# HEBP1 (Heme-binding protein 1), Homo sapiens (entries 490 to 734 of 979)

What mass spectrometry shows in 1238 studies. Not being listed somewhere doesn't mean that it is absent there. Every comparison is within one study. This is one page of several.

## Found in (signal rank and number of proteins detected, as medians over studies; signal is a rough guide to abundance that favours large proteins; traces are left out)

* myotubes; #1700 of 3700 (2 studies, 1500 to 1900)
* GSC456 glioblastoma stem cells; #2300 of 7000 (1 study)
* PNT1A cells; #2000 of 5300 (1 study)
* induced pluripotent stem cells; #2400 of 7500 (16 studies, middle half 1800 to 2700)
* intermediate monocytes; #1800 of 4100 (1 study)
* iPSC-derived myoblasts; #2100 of 5700 (1 study)
* Huh1 cells; #2100 of 5900 (2 studies, 2000 to 2300)
* glioma stem cells; #2600 of 8500 (2 studies, 2500 to 2700)
* mesangial cells; #2300 of 6800 (1 study)
* bone marrow stromal cells; #1500 of 2800 (2 studies, 570 to 2400)
* 293T cells; #2100 of 5400 (2 studies, 1900 to 2200)
* KURAMOCHI cells; #2000 of 5100 (1 study)
* TT cells; #2500 of 8100 (1 study)
* 22Rv1 cells; #2100 of 5600 (6 studies, 1400 to 2900)
* Huh7 cells (Homo sapiens with Zika virus); #1200 of 1800 (1 study)
* craniopharyngioma; #2100 of 5300 (1 study)
* CD8+ T cells; #1300 of 2100 (1 study)
* bone marrow stromal stem cells; #1700 of 3700 (1 study)
* HAP1 cells; #2400 of 7100 (10 studies, middle half 2300 to 2700)
* 2102Ep cells; #1600 of 3200 (1 study)
* iPSC-derived astrocytes; #2400 of 6800 (4 studies, 1400 to 3700)
* EGI-1 cells; #2200 of 5800 (1 study)
* HT-1080 cells; #2000 of 5000 (5 studies, 1300 to 3200)
* bronchial epithelial cells (Homo sapiens with Severe acute respiratory syndrome coronavirus 2); #2100 of 5400 (1 study)
* 786-O cells; #1300 of 2200 (1 study)
* cancer cell lines; #2400 of 6900 (2 studies, 2300 to 2500)
* N/TERT keratinocytes; #2000 of 4700 (1 study)
* A549 cells (Homo sapiens with Simian adenovirus Y25 with Severe acute respiratory syndrome coronavirus 2); #2300 of 6400 (1 study)
* breast cell lines; #1400 of 2300 (1 study)
* UMRC-2 cells; #1400 of 2400 (1 study)
* trophoblast stem cells; #2100 of 5200 (2 studies, 1500 to 2700)
* Expi293F cells; #1700 of 3400 (1 study)
* PANC-1 and stellate cell co-culture; #1400 of 2200 (1 study)
* nasal mucosa; #1900 of 4000 (1 study)
* skeletal muscle; #1700 of 3200 (7 studies, 520 to 3200)
* A549-ACE2 cells (Homo sapiens with Severe acute respiratory syndrome coronavirus 2); #2200 of 5700 (3 studies, 2000 to 3000)
* SU.86.86 cells; #2600 of 7900 (1 study)
* MV4-11 cells; #2400 of 6700 (5 studies, 2100 to 2900)
* HUVEC-CS cells; #2300 of 5900 (1 study)
* ARPE-19 cells; #2400 of 6600 (2 studies, 1400 to 3400)
* Hs 766T cells; #1500 of 2400 (2 studies, 1200 to 1700)
* bronchial epithelial cells (Homo sapiens with Severe acute respiratory syndrome-related coronavirus); #2200 of 5400 (1 study)
* HL-60 cells; #2200 of 5500 (4 studies, 1100 to 3000)
* SEM cells; #2700 of 8100 (1 study)
* cortical organoids; #2200 of 5400 (2 studies, 2100 to 2300)
* Flp-In 293 cells; #2600 of 7700 (1 study)
* AsPC-1 cells; #1900 of 4000 (3 studies, 1700 to 3000)
* iPSC-derived cardiomyocyte differentiation culture; #2000 of 4400 (1 study)
* MCF10A cells; #2400 of 6300 (7 studies, 1100 to 2800)
* Purkinje cells; #1700 of 3400 (1 study)
* acute myeloid leukemia cells; #2000 of 4300 (1 study)
* keratinocytes; #1900 of 4200 (5 studies, 1400 to 2700)
* LNCaP AI cells; #2500 of 6700 (1 study)
* pleura; #2200 of 5500 (1 study)
* DKFZ-BT66 cells; #2300 of 5700 (1 study)
* stem cell-derived islets; #2100 of 4700 (1 study)
* urothelial cells (Homo sapiens with BK polyomavirus); #2600 of 7500 (1 study)
* A549-ACE2 cells; #2300 of 5700 (3 studies, 2100 to 3200)
* neural stem cells; #2800 of 8400 (2 studies, 2000 to 3600)
* A549 cells (Homo sapiens with Influenza A virus); #2600 of 7100 (4 studies, 1300 to 3000)
* T47D cells; #2000 of 4300 (6 studies, 1600 to 3800)
* SW1990 cells; #2600 of 7000 (1 study)
* urothelial cells; #2700 of 7500 (1 study)
* Panc-1 cells; #2500 of 6600 (5 studies, 2300 to 3100)
* SW48 cells; #1800 of 3400 (1 study)
* QBI-293 cells; #2600 of 7000 (1 study)
* Huh7 cells (Homo sapiens with MERS coronavirus); #2600 of 6900 (1 study)
* urothelial tumoroids; #1900 of 3800 (1 study)
* organotypic epidermis; #2600 of 6700 (1 study)
* ascending colon; #1500 of 2300 (1 study)
* HepaRG cells; #1500 of 2200 (3 studies, 860 to 1500)
* HD-MB03 cells; #2100 of 4300 (2 studies, 1700 to 2400)
* C-28/I2 cells; #1900 of 3800 (1 study)
* nasal epithelium ALI culture (Homo sapiens with Severe acute respiratory syndrome coronavirus 2); #2100 of 4300 (1 study)
* A549-hACE2 cells (Homo sapiens with Severe acute respiratory syndrome coronavirus 2); #2600 of 6700 (1 study)
* NCI-H1568 cells; #2700 of 7200 (1 study)
* HBEC3-KT cells; #2200 of 4600 (1 study)
* MDA-MB-468 cells; #2300 of 5400 (4 studies, 1800 to 2700)
* iPSC-derived cortical neurons; #2400 of 5500 (2 studies, 2000 to 2700)
* NB1 cells; #2900 of 8300 (2 studies, 1700 to 4100)
* nasal epithelium ALI culture; #2100 of 4300 (1 study)
* osteoblasts; #2700 of 7100 (1 study)
* frontal lobe; #1700 of 3000 (1 study)
* naive B cells; #1800 of 3300 (2 studies, 1200 to 2500)
* A549-hACE2 cells; #2600 of 6700 (1 study)
* iPSC-derived astrocytes (Homo sapiens with JC polyomavirus); #2800 of 7600 (1 study)
* KCNR cells; #3000 of 8700 (1 study)
* SW1463 cells; #3000 of 8600 (1 study)
* ME-1 cells; #2400 of 5800 (1 study)
* monocytes (Homo sapiens with Zika virus); #1700 of 2800 (1 study)
* naive T cells; #2400 of 5400 (1 study)
* neurons; #2500 of 5800 (1 study)
* LN-18 cells; #1500 of 2300 (1 study)
* mature monocyte-derived dendritic cells; #2000 of 3800 (1 study)
* stem cell-derived cardiomyocyte aggregates; #2100 of 4000 (1 study)
* placental villi (Homo sapiens with Zika virus); #1900 of 3200 (1 study)
* LM3 cells; #2400 of 5300 (1 study)
* HPAF-II cells; #1700 of 2700 (3 studies, 860 to 2600)
* HPNE cells; #2300 of 4900 (1 study)
* memory T cells; #2500 of 5500 (1 study)
* RD cells; #2900 of 7700 (2 studies, 2300 to 3500)
* UM-UC-3 cells; #2400 of 5200 (1 study)
* COR-L24 cells; #3100 of 8500 (1 study)
* OE33 cells; #2300 of 4600 (2 studies, 1200 to 3300)
* B cells; #2200 of 4400 (2 studies, 1200 to 3200)
* GP2d cells; #2600 of 6200 (1 study)
* NLF cells; #2000 of 3600 (1 study)
* bone marrow plasma cells; #2400 of 4900 (2 studies, 2200 to 2500)
* patient-derived tumoroids; #2700 of 6600 (1 study)
* mature monocyte-derived dendritic cells (Homo sapiens with human herpesvirus 1); #2100 of 3800 (1 study)
* NIH:OVCAR-3 cells; #2400 of 4900 (1 study)
* PLB-985 cells; #2600 of 5900 (1 study)
* NCI-H1650 cells; #2000 of 3300 (1 study)
* SCC-25 cells; #1900 of 3300 (1 study)
* KM12C cells; #2800 of 6800 (1 study)
* low-density neutrophils; #2000 of 3200 (1 study)
* NCH82 cells; #1800 of 2600 (1 study)
* SW480 and SW620 cells; #2100 of 3700 (1 study)
* PeTa cells; #2100 of 3700 (1 study)
* RPTEC/TERT1 cells; #2200 of 4000 (1 study)
* prostate tumor orthograft (Homo sapiens with Mus musculus); #1800 of 2700 (1 study)
* KM12SM cells; #2900 of 6700 (1 study)
* bone marrow mesenchymal stem cells; #2600 of 5500 (2 studies, 1500 to 3700)
* U251 cells; #2600 of 5400 (3 studies, 2200 to 2800)
* AGS cells; #2500 of 5300 (3 studies, 2100 to 2600)
* mature monocyte-derived dendritic cells (Homo sapiens with human herpesvirus 2); #2200 of 3800 (1 study)
* sperm; #2500 of 5000 (5 studies, 1100 to 4500)
* iPS cells; #2200 of 3800 (4 studies, 2100 to 2700)
* U937 cells; #2700 of 5800 (5 studies, 1700 to 4000)
* fibroblasts (Homo sapiens with Murine respirovirus); #3000 of 7300 (1 study)
* embryonic stem cells; #3000 of 7200 (5 studies, 2200 to 4400)
* monocyte-derived mature dendritic cells (Homo sapiens with Human alphaherpesvirus 1); #2200 of 3900 (1 study)
* KM12 cells; #2600 of 5500 (2 studies, 2400 to 2900)
* LM2 cells; #3100 of 7400 (1 study)
* MKL-1 cells (Homo sapiens with Merkel cell polyomavirus); #2200 of 3900 (1 study)
* monocyte-derived mature dendritic cells (Homo sapiens with Human alphaherpesvirus 2); #2200 of 3900 (1 study)
* midbrain organoids; #2800 of 6300 (1 study)
* KG-1a cells; #2800 of 6000 (1 study)
* EOL-1 cells; #2700 of 5900 (1 study)
* cardiac microtissue; #2100 of 3300 (1 study)
* BxPC-3 cells; #2100 of 3400 (2 studies)
* stratum corneum; #2100 of 3500 (1 study)
* glioblastoma stem cells; #2100 of 3400 (1 study)
* Kasumi-1 cells; #2400 of 4500 (3 studies, 2100 to 2600)
* fibroblasts; #3000 of 6800 (5 studies, 1100 to 3100)
* MCF7 and T47D cells; #3100 of 7400 (1 study)
* monocyte-derived mature dendritic cells; #2300 of 3900 (1 study)
* occipital artery; #2400 of 4200 (1 study)
* OVSAHO cells; #2600 of 5000 (1 study)
* OPM-2 cells; #3300 of 8100 (1 study)
* glioblastoma primary cells; #2100 of 3200 (1 study)
* embryoid bodies; #3100 of 7200 (1 study)
* 143B cells; #2500 of 4500 (1 study)
* OCI cells; #2000 of 2900 (1 study)
* HT-29 cells; #3200 of 7500 (5 studies, 2300 to 4000)
* diffuse intrinsic pontine glioma cells; #2300 of 3800 (1 study)
* PEO1 cells; #3000 of 6300 (1 study)
* MEL202 R625G-DEG cells; #3300 of 7900 (1 study)
* DAOY cells; #3200 of 7000 (1 study)
* OCI-AML5 cells; #2900 of 5900 (1 study)
* differentiated neural progenitor cells; #2900 of 5900 (1 study)
* A549 cells (Homo sapiens with Human adenovirus C serotype 5); #2900 of 5600 (1 study)
* OVCAR-3 cells; #3500 of 8700 (2 studies, 2600 to 4500)
* ERα-CALUX cells; #2600 of 4700 (1 study)
* iPSC-derived cardiac cells; #3200 of 6800 (1 study)
* trophectoderm-like cells; #3600 of 8600 (1 study)
* bile duct; #2600 of 4600 (1 study)
* osteosarcoma cells; #3200 of 7100 (1 study)
* HSC-6 cells; #2200 of 3200 (1 study)
* RS4;11 cells; #3000 of 5800 (1 study)
* CD4+CCR6+ T cells; #2700 of 5000 (1 study)
* Capan-2 cells; #2700 of 4900 (1 study)
* SKM-1 cells; #3000 of 6000 (1 study)
* cervical squamous cell carcinoma cells; #3100 of 6300 (1 study)
* placenta barrier model; #3300 of 7000 (1 study)
* ovarian clear cell carcinoma cells; #3100 of 6100 (1 study)
* skin-derived mast cells; #2500 of 4100 (1 study)
* C3A cells; #2300 of 3400 (1 study)
* AMO-1 cells; #2900 of 5300 (1 study)
* 3D bone model; #2300 of 3300 (1 study)
* NALM-6 cells; #3600 of 8100 (1 study)
* iPSC-derived neural cells; #3600 of 8300 (1 study)
* Calu-3 cells; #3400 of 7400 (2 studies, 2400 to 4500)
* iPSC-derived midbrain progenitor cells; #3300 of 6700 (1 study)
* DU145 cells; #3200 of 6200 (2 studies)
* MAST109 cells; #3800 of 8700 (1 study)
* CuFi-5 cells; #2500 of 3700 (1 study)
* HSMM-C3 cells; #2600 of 4100 (1 study)
* OCI-AML2 cells; #3000 of 5200 (2 studies, 2900 to 3000)
* SeAx cells; #2400 of 3500 (1 study)
* pluripotent stem cell-derived neurons; #2600 of 4100 (1 study)
* MOLT-4 cells; #3200 of 6100 (1 study)
* MelJuSo cells; #3400 of 6700 (1 study)
* iPSC-derived neuronal cells; #3600 of 7600 (1 study)
* induced neurons; #3500 of 7000 (4 studies, 2000 to 4000)
* T-ALL cells; #3600 of 7500 (1 study)
* OCI-AML3 cells; #3000 of 5200 (2 studies, 2500 to 3500)
* HEL92.1.7 cells; #3200 of 5800 (1 study)
* peripheral blood leukocytes; #2700 of 4100 (1 study)
* SH-SY5Y cells; #3800 of 8000 (10 studies, middle half 3500 to 4100)
* NB4 cells; #3300 of 6000 (1 study)
* soleus muscle; #3000 of 4700 (2 studies, 2300 to 3600)
* iPSC-derived neurons; #3800 of 7500 (4 studies, 3100 to 4600)
* blastocyst; #3300 of 5800 (1 study)
* A375R cells; #3300 of 5600 (1 study)
* A375 cells; #3500 of 6500 (8 studies, middle half 2700 to 4000)
* MDA-MB-231-LM2 cells; #3300 of 5600 (1 study)
* U1 cells (Homo sapiens with Human immunodeficiency virus 1); #3500 of 6400 (1 study)
* H9 embryonic stem cells; #3000 of 4600 (1 study)
* HaCaT cells (Homo sapiens with Human alphaherpesvirus 1); #3400 of 5800 (1 study)
* cultured cancer cells; #4100 of 8300 (1 study)
* H460 cells; #3100 of 4800 (2 studies, 2100 to 4200)
* 1BR3-hTERT cells; #3900 of 7400 (1 study)
* KG-1 cells; #3500 of 6000 (1 study)
* Mono-Mac-6 cells; #3500 of 6000 (1 study)
* dentate gyrus; #3200 of 4900 (1 study)
* lymphoma cell lines; #4400 of 9100 (1 study)
* Hep3B2.1-7 cells; #3700 of 6600 (1 study)
* fibroblasts (Homo sapiens with Human betaherpesvirus 5); #3900 of 6900 (1 study)
* Jurkat cells; #3900 of 6800 (9 studies, middle half 3800 to 4400)
* Burkitt lymphoma tumor; #3300 of 4900 (1 study)
* Panc 10.05 cells; #3500 of 5500 (1 study)
* A673 cells; #3700 of 5900 (2 studies, 3600 to 3700)
* TIG-3 cells; #3900 of 6700 (1 study)
* NCI-H929 cells; #4500 of 8500 (1 study)
* CD4+ T cells; #4400 of 7700 (2 studies, 3600 to 5100)
* HCCLM3 cells; #3800 of 5800 (1 study)
* LGG275 astrocytoma cells; #3700 of 5300 (1 study)
* Mast97 cells; #4700 of 8700 (1 study)
* giant cell tumor of bone cells; #4200 of 7000 (1 study)
* K562 cells; #4300 of 7200 (10 studies, middle half 4100 to 5000)
* KBM-7 cells; #4500 of 7500 (1 study)
* JeKo-1 cells; #3800 of 5500 (1 study)
* MM6 cells; #4000 of 5900 (1 study)
* Calu-3 cells (Homo sapiens with Severe acute respiratory syndrome coronavirus 2); #4500 of 7400 (3 studies, 2300 to 4500)
* SIG-M5 cells; #4100 of 5800 (1 study)
* LP-1 cells; #5000 of 8100 (1 study)
* hESC-derived organoids; #4700 of 7200 (1 study)
* cultured breast cell line; #4700 of 6900 (1 study)
* RC-K8 cells; #5100 of 7800 (1 study)
* iPSC-derived dopaminergic neurons; #5400 of 8800 (1 study)
* JJN-3 cells; #5400 of 8400 (1 study)

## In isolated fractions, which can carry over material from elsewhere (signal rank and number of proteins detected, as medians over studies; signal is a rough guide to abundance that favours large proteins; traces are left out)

* seminal plasma, extracellular vesicles; #210 of 2200 (1 study)
* IMR-90 cells, soluble fraction; #430 of 7100 (1 study)
* brain white matter, myelin; #350 of 4600 (1 study)